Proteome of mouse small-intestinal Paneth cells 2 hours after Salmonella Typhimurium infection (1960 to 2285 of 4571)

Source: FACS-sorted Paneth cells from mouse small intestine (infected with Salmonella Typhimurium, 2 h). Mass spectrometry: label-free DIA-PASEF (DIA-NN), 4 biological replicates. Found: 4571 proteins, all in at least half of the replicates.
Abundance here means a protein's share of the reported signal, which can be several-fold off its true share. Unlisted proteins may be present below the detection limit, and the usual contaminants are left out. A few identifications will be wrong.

1960. Cops2	44 ppm
1961. Pigk	44 ppm
1962. Fam107b	44 ppm
1963. Sugt1	44 ppm
1964. Arl8a	44 ppm
1965. Gsn	44 ppm
1966. Ripk1	44 ppm
1967. Dnm1l	44 ppm
1968. Ctcf	44 ppm
1969. Arih1	44 ppm
1970. Grk2	44 ppm
1971. Mccc1	44 ppm
1972. Dido1	43 ppm
1973. Cox20	43 ppm
1974. Stat1	43 ppm
1975. Cpne1	43 ppm
1976. Wdr82	43 ppm
1977. Ndufb1	43 ppm
1978. Ralgapa2	43 ppm
1979. Gnb1	43 ppm
1980. Ythdf2	43 ppm
1981. Smarcd2	43 ppm
1982. Sh3bgrl2	43 ppm
1983. Ppcs	43 ppm
1984. S100a10	43 ppm
1985. Mccc2	43 ppm
1986. Gcnt3	43 ppm
1987. Tmem19	43 ppm
1988. Suox	43 ppm
1989. Diaph1	43 ppm
1990. Limk2	43 ppm
1991. Uba2	43 ppm
1992. Sirt2	43 ppm
1993. Ssrp1	43 ppm
1994. Slc7a5	43 ppm
1995. Tm9sf1	43 ppm
1996. Get3	43 ppm
1997. Polr2c	43 ppm
1998. Slc25a13	43 ppm
1999. Ppp1r12a	43 ppm
2000. Coa3	43 ppm
2001. Rpl7l1	43 ppm
2002. Hsd17b8	43 ppm
2003. Abr	43 ppm
2004. Ecpas	43 ppm
2005. Gtpbp4	43 ppm
2006. Mcm3	43 ppm
2007. Kpna2	42 ppm
2008. Plcg2	42 ppm
2009. Cherp	42 ppm
2010. Aldh1l2	42 ppm
2011. Ckap5	42 ppm
2012. Q80WR5, UPF0688 protein C1orf174 homolog	42 ppm
2013. Snx5	42 ppm
2014. Tmem230	42 ppm
2015. Cobll1	42 ppm
2016. Ivns1abp	42 ppm
2017. Get4	42 ppm
2018. Fam136a	42 ppm
2019. Nup210	42 ppm
2020. Larp7	42 ppm
2021. Cog2	42 ppm
2022. Babam1	42 ppm
2023. Pak1	42 ppm
2024. Hsd17b11	42 ppm
2025. Jchain	42 ppm
2026. Nlrc4	42 ppm
2027. Galnt6	42 ppm
2028. Fhl2	42 ppm
2029. Ptrh2	42 ppm
2030. Psme3	42 ppm
2031. Picalm	42 ppm
2032. Cog5	42 ppm
2033. Stat3	42 ppm
2034. Cmc1	42 ppm
2035. Cbr4	42 ppm
2036. Rab4a	42 ppm
2037. Washc2	42 ppm
2038. Echdc1	42 ppm
2039. Vamp2	42 ppm
2040. Alg8	41 ppm
2041. Hspa13	41 ppm
2042. Cul4a	41 ppm
2043. Hsd17b7	41 ppm
2044. Aup1	41 ppm
2045. Hspa1l	41 ppm
2046. Atp5mg	41 ppm
2047. Smarce1	41 ppm
2048. Ubl5	41 ppm
2049. Scyl1	41 ppm
2050. Ubr4	41 ppm
2051. Adgre5	41 ppm
2052. Ptk2	41 ppm
2053. Ranbp3	41 ppm
2054. Rexo2	41 ppm
2055. Myef2	41 ppm
2056. Ahcyl1	41 ppm
2057. Casp1	41 ppm
2058. Cog7	41 ppm
2059. Thada	41 ppm
2060. Skic3	41 ppm
2061. Nemf	41 ppm
2062. Tmem9b	41 ppm
2063. Stim1	41 ppm
2064. Gipc2	41 ppm
2065. Tes	41 ppm
2066. Dnajc11	41 ppm
2067. Arfgef1	41 ppm
2068. Tmx2	41 ppm
2069. Umps	41 ppm
2070. Uba3	41 ppm
2071. Nfia	41 ppm
2072. Kif11	41 ppm
2073. Sart3	41 ppm
2074. Cul1	40 ppm
2075. Esyt1	40 ppm
2076. Inf2	40 ppm
2077. Nck1	40 ppm
2078. Ppp6c	40 ppm
2079. Ppp4r1	40 ppm
2080. Mcm7	40 ppm
2081. Rock1	40 ppm
2082. Ggct	40 ppm
2083. Pds5b	40 ppm
2084. Rbm22	40 ppm
2085. Hdac2	40 ppm
2086. Thnsl2	40 ppm
2087. Ehd4	40 ppm
2088. Pcyt2	40 ppm
2089. Snap29	40 ppm
2090. Mtx2	40 ppm
2091. Acot11	40 ppm
2092. Tomm34	40 ppm
2093. Gls	40 ppm
2094. Acadsb	40 ppm
2095. Elp1	40 ppm
2096. Clps	40 ppm
2097. Fbp1	40 ppm
2098. Gmpr2	40 ppm
2099. Slc1a4	40 ppm
2100. Pdcd4	40 ppm
2101. Akap9	40 ppm
2102. Pes1	40 ppm
2103. Agpat5	40 ppm
2104. Fip1l1	40 ppm
2105. Ddx42	40 ppm
2106. Rpa3	40 ppm
2107. Alg9	40 ppm
2108. Spats2l	40 ppm
2109. Stk24	40 ppm
2110. Arl2	40 ppm
2111. Atp6v1c1	39 ppm
2112. Ccs	39 ppm
2113. Prkag1	39 ppm
2114. Mettl16	39 ppm
2115. Hmgcl	39 ppm
2116. Rrs1	39 ppm
2117. Aip	39 ppm
2118. Atp2c1	39 ppm
2119. Memo1	39 ppm
2120. Yipf6	39 ppm
2121. Ncbp1	39 ppm
2122. Anks4b	39 ppm
2123. Idi1	39 ppm
2124. Ech1	39 ppm
2125. Irf6	39 ppm
2126. Prkcd	39 ppm
2127. Myo1c	39 ppm
2128. Exosc4	39 ppm
2129. Lrrfip2	39 ppm
2130. Snx3	39 ppm
2131. Agfg1	39 ppm
2132. Iars2	39 ppm
2133. Stx18	39 ppm
2134. Txlna	39 ppm
2135. Qtrt1	39 ppm
2136. Cask	39 ppm
2137. Emc3	39 ppm
2138. Cryl1	39 ppm
2139. Eloa	39 ppm
2140. Mad2l1	39 ppm
2141. Cops7a	39 ppm
2142. Diablo	39 ppm
2143. Adprs	39 ppm
2144. Ccdc124	39 ppm
2145. Cops7b	39 ppm
2146. Ehd1	39 ppm
2147. Farp1	38 ppm
2148. Xrcc6	38 ppm
2149. Ppm1b	38 ppm
2150. Mcm6	38 ppm
2151. Mcfd2	38 ppm
2152. Nsdhl	38 ppm
2153. Npepl1	38 ppm
2154. Slk	38 ppm
2155. Prkcb	38 ppm
2156. Ube3a	38 ppm
2157. Thyn1	38 ppm
2158. Pdcd10	38 ppm
2159. Eif4ebp1	38 ppm
2160. Mark2	38 ppm
2161. Sart1	38 ppm
2162. Galnt5	38 ppm
2163. Usp47	38 ppm
2164. Tbc1d8b	38 ppm
2165. Dnajb1	38 ppm
2166. Nadk2	38 ppm
2167. Ppp6r3	38 ppm
2168. Gatad2a	38 ppm
2169. Samd9l	38 ppm
2170. Stim2	38 ppm
2171. Sort1	38 ppm
2172. Ncbp3	38 ppm
2173. Coasy	38 ppm
2174. Prrc2a	38 ppm
2175. Ngly1	38 ppm
2176. Cgn	38 ppm
2177. Prp4k	38 ppm
2178. Pctp	38 ppm
2179. Myg1	38 ppm
2180. Ccdc43	38 ppm
2181. Glyr1	38 ppm
2182. Spryd7	38 ppm
2183. Prdx4	38 ppm
2184. Bccip	38 ppm
2185. Wdr77	38 ppm
2186. Rab3gap1	38 ppm
2187. Cisd1	38 ppm
2188. Zranb2	38 ppm
2189. Cul3	38 ppm
2190. Gns	38 ppm
2191. Mtx1	38 ppm
2192. Mttp	38 ppm
2193. Cog3	37 ppm
2194. Nadsyn1	37 ppm
2195. Nudt14	37 ppm
2196. Map1lc3a/Map1lc3b	37 ppm
2197. Sh3gl1	37 ppm
2198. Cdkn2aip	37 ppm
2199. Cyfip1	37 ppm
2200. Chpt1	37 ppm
2201. Frk	37 ppm
2202. Lmf2	37 ppm
2203. Spryd4	37 ppm
2204. Psph	37 ppm
2205. Spg7	37 ppm
2206. Cert1	37 ppm
2207. Ugt1a7	37 ppm
2208. Slc25a22	37 ppm
2209. Slc25a10	37 ppm
2210. Mbnl3	37 ppm
2211. Nup43	37 ppm
2212. Acot4	37 ppm
2213. Cops8	37 ppm
2214. Abcb7	37 ppm
2215. Nedd4l	37 ppm
2216. Ndufv3	37 ppm
2217. Sult1c2	37 ppm
2218. Jpt1	37 ppm
2219. Galt	37 ppm
2220. Itga6	36 ppm
2221. Cdkn1b	36 ppm
2222. Strn3	36 ppm
2223. Slc35b3	36 ppm
2224. Armc10	36 ppm
2225. Vps26a	36 ppm
2226. Prpf6	36 ppm
2227. Mcm4	36 ppm
2228. Abraxas2	36 ppm
2229. Osgep	36 ppm
2230. Itpr3	36 ppm
2231. Ptpn1	36 ppm
2232. Dhx29	36 ppm
2233. Nat2	36 ppm
2234. Tmem11	36 ppm
2235. Gmfb	36 ppm
2236. Jund	36 ppm
2237. Exosc7	36 ppm
2238. Mfap1a/Mfap1b	36 ppm
2239. Auh	36 ppm
2240. Rnmt	36 ppm
2241. Slmap	36 ppm
2242. Mcm2	36 ppm
2243. Dnajc2	36 ppm
2244. Cyp2b10	36 ppm
2245. Glrx5	36 ppm
2246. Ubap2	36 ppm
2247. Pde12	36 ppm
2248. Gtf2f1	36 ppm
2249. Clns1a	36 ppm
2250. Sel1l3	36 ppm
2251. Hspa2	36 ppm
2252. Dock7	36 ppm
2253. Ints3	36 ppm
2254. Ccdc9	36 ppm
2255. Ncbp2	36 ppm
2256. Sorbs2	36 ppm
2257. Dctn4	35 ppm
2258. Wdr26	35 ppm
2259. Chmp1a	35 ppm
2260. Nup62	35 ppm
2261. Thoc2	35 ppm
2262. Cog6	35 ppm
2263. Slc27a2	35 ppm
2264. Herpud1	35 ppm
2265. Csnk1d	35 ppm
2266. Hdac10	35 ppm
2267. Urah	35 ppm
2268. Paip1	35 ppm
2269. Apmap	35 ppm
2270. Chchd2	35 ppm
2271. Sptlc1	35 ppm
2272. Rab35	35 ppm
2273. Ipo4	35 ppm
2274. Rbm17	35 ppm
2275. Hook2	35 ppm
2276. Dhfr	35 ppm
2277. Gnpda1	35 ppm
2278. Nup35	35 ppm
2279. Ppp4c	35 ppm
2280. Cmtr1	35 ppm
2281. Bud31	35 ppm
2282. Nup50	35 ppm
2283. Tmem160	35 ppm
2284. Dnajc25	35 ppm
2285. Slc35a1	35 ppm